Phospholipid species in vehicle-treated human T-47D breast cancer cells

T-47D is an estrogen receptor-positive, progesterone receptor-rich luminal breast cancer cell line. The cells were cultured with DMSO vehicle for seven days as the control for drug treatments. Lipid extracts were analysed by direct-infusion shotgun lipidomics, which covers PC, PE, lysophospholipids and ether-linked PE.

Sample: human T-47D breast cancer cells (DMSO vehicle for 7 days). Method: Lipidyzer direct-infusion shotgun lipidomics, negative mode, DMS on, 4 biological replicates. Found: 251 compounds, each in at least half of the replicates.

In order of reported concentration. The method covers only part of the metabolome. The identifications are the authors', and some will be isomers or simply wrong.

1. PC 16:0_18:1
2. PC 18:1_18:1
3. PC 16:0_16:0
4. PE 18:1_18:1
5. PC 16:0_16:1
6. PE 18:0_18:1
7. PC 18:0_18:1
8. PE 18:0_20:4
9. PE 16:0_18:1
10. PC 16:1_18:1
11. PE 18:1_20:4
12. PC 14:0_16:0
13. PC 17:0_18:1
14. PC 16:0_18:2
15. PC 14:0_18:1
16. PC 16:0_18:0
17. PC 15:0_18:1
18. PE 16:0_20:4
19. PC 16:1_18:0
20. PC 16:0_20:4
21. PE 18:1_16:1
22. PC 18:1_18:2
23. PE 22:0_18:1
24. PC 18:1_20:4
25. LPC 16:0
26. PE O-18:0_18:1
27. PC 16:0_20:3
28. PE 18:1_18:2
29. PC 16:0_20:1
30. PE 16:0_16:1
31. PC 18:1_20:1
32. LPC 18:1
33. PC 14:0_16:1
34. PC 17:0_16:1
35. PC 15:0_16:1
36. PE 18:0_18:2
37. PC 18:0_20:4
38. PE 18:0_20:3
39. PE 18:0_22:5
40. PC 18:0_18:2
41. PE 18:1_22:5
42. PE 17:0_18:1
43. PE 18:1_20:3
44. PC 18:1_20:3
45. PC 18:1_20:0
46. PE 18:0_22:6
47. PE 18:1_20:1
48. LPE 18:1
49. PC 18:0_18:0
50. PE 16:0_22:5
51. PE P-18:0_18:1
52. PE 18:1_22:6
53. LPE 18:0
54. PE O-18:0_20:4
55. PC 16:0_22:5
56. PC 14:0_14:0
57. PE 18:0_20:5
58. LPE 16:0
59. LPC 18:0
60. PE 16:0_18:2
61. PE 18:0_18:0
62. PC 14:0_18:0
63. PE 18:0_16:1
64. PE 17:0_20:4
65. PE 15:0_18:1
66. PE 18:0_15:0
67. PE 18:1_20:5
68. PE 16:0_22:6
69. PE 18:0_22:4
70. PC 12:0_18:1
71. PE 18:1_22:4
72. PC 16:0_20:2
73. PE P-18:0_20:4
74. PC 17:0_20:4
75. PE P-16:0_18:1
76. PE 16:0_20:3
77. PC 18:0_20:3
78. PE 14:0_18:1
79. PC 17:0_18:2
80. PE 18:0_17:0
81. PE P-16:0_20:4
82. PE 16:0_16:0
83. PE 17:0_22:2
84. PC 16:0_22:4
85. PC 18:1_20:2
86. PE 18:0_16:0
87. LPC 16:1
88. PC 18:1_22:5
89. PC 16:0_22:6
90. PC 12:0_16:0
91. PC 17:0_20:3
92. PC 18:2_16:1
93. PE P-18:1_18:1
94. PC 17:0_18:3
95. PE P-18:1_20:4
96. PC 18:2_20:1
97. PE 16:0_22:4
98. PE 18:0_20:1
99. PE O-16:0_18:1
100. PC 16:1_20:0
101. PE O-18:0_16:1
102. PC 18:0_20:1
103. PC 12:0_18:0
104. PE 16:0_17:0
105. PC 18:1_22:4
106. PC 18:1_22:6
107. PC 16:0_20:5
108. PE 16:0_20:1
109. PE 18:2_16:1
110. PC 17:0_22:6
111. PE 15:0_16:0
112. PE 16:0_20:5
113. PE 18:1_20:2
114. PE 17:0_22:5
115. PC 17:0_20:5
116. PC 17:0_22:5
117. PC 14:0_18:2
118. PC 14:1_17:0
119. PE 17:0_22:6
120. PC 18:0_22:5
121. PE P-18:0_16:0
122. PE P-18:0_16:1
123. PC 18:1_20:5
124. PC 14:0_20:4
125. PC 14:0_20:1
126. PE O-18:0_16:0
127. PC 15:0_20:4
128. PE 17:0_22:4
129. PC 15:0_18:2
130. PC 15:0_20:3
131. PC 16:0_18:3
132. PE P-16:0_22:5
133. PC 12:0_16:1
134. PC 17:0_22:4	detected in 3 of 4
135. PE 18:0_20:2
136. PC 18:2_20:4
137. PE 17:0_16:1
138. PE P-18:0_18:0
139. PC 18:0_20:2
140. PC 16:0_22:1
141. PE 17:0_20:3
142. PE P-18:1_16:1
143. PE O-18:0_18:0
144. PE O-18:0_22:5
145. PC 18:0_22:6
146. PE 18:2_20:4
147. PC 18:0_22:4
148. PE P-18:0_18:2
149. PC 18:0_20:5
150. LPE 16:1
151. PE O-18:0_18:2
152. PC 18:1_22:1
153. PC 18:2_18:2
154. PC 20:0_20:4
155. PE P-18:1_16:0
156. PE 18:1_22:1
157. PC 14:0_20:3
158. PC 18:1_18:3
159. PE O-18:0_22:6
160. PE O-18:0_20:3
161. LPC 18:2
162. PE P-16:0_20:3
163. PE P-16:0_18:2
164. PC 14:1_18:1
165. PC 18:2_20:0
166. PE P-16:1_18:1
167. PE P-18:0_22:5
168. PC 18:0_20:0
169. PC 16:0_22:2
170. PE 16:0_20:2
171. PE P-16:0_16:1
172. PE 18:1_18:3
173. PE 14:0_20:4
174. PE 18:0_18:3
175. PE P-16:0_22:6
176. PE 18:1_14:1
177. PE 14:0_16:1
178. PE 15:0_16:1
179. PC 18:2_20:3
180. LPE 20:1
181. PE 18:2_20:1
182. PE O-16:0_20:4
183. PE 14:0_16:0
184. PE P-16:0_16:0
185. PE P-16:0_22:4
186. PE 17:0_20:2
187. PC 18:1_22:2
188. LPE 17:0
189. PE 15:0_20:4
190. PE P-18:0_20:3
191. PC 14:0_22:5
192. PE O-18:0_22:4
193. PE O-18:0_20:5
194. PE 17:0_18:2
195. PE P-18:0_22:6
196. PE O-18:0_20:1
197. PE 18:1_22:2
198. PC 14:1_18:0
199. PE P-18:1_22:5
200. PC 12:0_18:2
201. PC 18:2_20:2
202. PC 20:0_20:3
203. PE P-14:0_18:1
204. PE O-16:0_16:0
205. PE P-18:1_18:2
206. PC 12:0_14:1
207. PE P-18:1_20:3
208. PE O-16:0_16:1
209. PE O-16:0_18:0
210. PE 15:0_22:5
211. PE 18:2_18:2
212. PE P-18:0_20:5
213. PE P-16:0_20:5
214. PE 15:0_22:4
215. PE P-18:1_22:6
216. PE 18:0_22:2
217. PC 18:0_18:3	detected in 3 of 4
218. PE 16:0_18:3
219. LPE 18:2
220. PC 14:0_20:2	detected in 3 of 4
221. LPE 20:4
222. PE P-18:0_20:1
223. PE P-18:0_22:4
224. PE O-16:0_22:5
225. PE P-16:0_18:0
226. PC 14:1_20:0
227. PE 18:0_14:0
228. PE P-18:1_20:5
229. PE 14:0_18:2
230. PE 14:0_22:5
231. PE O-16:0_18:2
232. PE 18:2_20:3
233. PE P-18:1_18:0
234. LPC 20:4	detected in 2 of 4
235. PE 14:0_22:6
236. PE 18:2_22:5	detected in 3 of 4
237. PE 18:0_14:1
238. PE P-18:1_22:4	detected in 3 of 4
239. PE 16:0_22:1
240. PE 16:0_22:2
241. PE P-16:0_20:1
242. PC 12:0_20:4	detected in 2 of 4
243. PE 14:0_20:3
244. PE O-16:0_20:3
245. PE P-14:0_18:0
246. LPE 20:3	detected in 3 of 4
247. PE 18:2_14:1
248. PE 14:0_22:4	detected in 3 of 4
249. PE 14:1_16:0	detected in 3 of 4
250. PE 18:2_20:2	detected in 2 of 4
251. PE 18:2_22:4	detected in 2 of 4

PC 16:0_18:1 alone makes up about a quarter of the measured signal, and dipalmitoyl PC 16:0_16:0 ranks third. Species with odd-numbered chains, such as PC 17:0_18:1 and PC 15:0_18:1, appear among the most abundant twenty.